**Myriocin and liver sphingolipids in Ldlr-/- mice on a trans-fat high-fat diet**

LDL receptor-deficient mice of both sexes were fed a 60% fat diet for 16 weeks. The fat came entirely from a partially hydrogenated vegetable shortening rich in trans fatty acids. In some mice, the diet also carried 2.2 mg/kg myriocin, an inhibitor of serine palmitoyltransferase, the enzyme that starts sphingolipid synthesis and also produces 1-deoxysphingolipids, so sphingolipids are generally expected to fall. Sphingolipids in freeze-clamped liver were measured by targeted LC-MS/MS.

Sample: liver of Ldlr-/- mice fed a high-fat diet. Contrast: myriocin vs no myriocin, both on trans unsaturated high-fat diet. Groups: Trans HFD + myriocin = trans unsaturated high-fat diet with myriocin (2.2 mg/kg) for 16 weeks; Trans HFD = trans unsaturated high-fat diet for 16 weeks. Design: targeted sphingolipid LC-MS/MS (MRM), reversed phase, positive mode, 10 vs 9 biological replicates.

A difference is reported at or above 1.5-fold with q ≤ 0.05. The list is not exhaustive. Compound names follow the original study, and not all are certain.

Of 56 compounds compared, 12 were higher and 10 lower in “Trans HFD + myriocin” than in “Trans HFD”.

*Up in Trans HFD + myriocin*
SM 36:4;O2: 2.6-fold, 10/10 agree, q=0.004; SM 36:3;O2: 2.4-fold, 10/10 agree, q=0.002; SM 34:3;O2: 2.4-fold, 10/10 agree, q=0.001; SM 32:2;O2: 2.1-fold, 10/10 agree, q=0.007; SM 32:3;O2: 2-fold, 10/10 agree, q=0.01; SM 34:2;O2: 1.9-fold, 10/10 agree, q=0.005; LacCer 18:2;O2/16:0: 1.8-fold, 10/10 agree, q=0.02; SM 36:2;O2: 1.8-fold, 10/10 agree, q=0.01; SM 38:1;O2: 1.7-fold, 10/10 agree, q=0.01; SM 42:3;O2: 1.6-fold, 10/10 agree, q=0.01; SM 32:1;O2: 1.6-fold, 10/10 agree, q=0.02; HexCer 18:1;O2/24:1: 1.5-fold, 10/10 agree, q=0.04.

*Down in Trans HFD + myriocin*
Cer 18:0;O/23:0: 5.1-fold, 10/10 agree, q=0.001; Cer 18:0;O/22:0: 4.7-fold, 10/10 agree, q=0.0002; Cer 18:0;O/24:1: 4-fold, 10/10 agree, q=0.001; Cer 18:0;O/24:0: 3.6-fold, 10/10 agree, q=0.002; Cer 18:0;O/22:1: 3.6-fold, 10/10 agree, q=0.0005; Cer 18:0;O/18:0: 3.3-fold, 10/10 agree, q=0.005; Cer 18:0;O/20:0: 2.5-fold, 10/10 agree, q=0.0005; Cer 18:0;O2/23:0: 2.1-fold, 10/10 agree, q=0.01; Cer 18:1;O2/23:0: 1.7-fold, 10/10 agree, q=0.003; Cer 18:0;O2/24:0: 1.6-fold, 10/10 agree, q=0.02.

The strongest effect of myriocin is a fall of about 2.5- to 5-fold in 1-deoxydihydroceramides (Cer 18:0;O) with 18- to 24-carbon acyl chains. Dihydroceramides also decrease, but less. Sphingomyelins, especially the more unsaturated species such as SM 36:4 and 34:3, rose rather than fell.